COMM domain containing 4 (COMMD4), Equus caballus

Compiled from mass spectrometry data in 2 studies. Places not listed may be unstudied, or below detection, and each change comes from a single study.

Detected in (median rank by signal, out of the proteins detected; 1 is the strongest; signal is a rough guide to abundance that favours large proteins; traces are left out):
deep digital flexor tendon | rank 2600 of 3900 (1 study)
superficial digital flexor tendon | rank 2900 of 4600 (1 study)
right ventricle | rank 3100 of 4600 (1 study)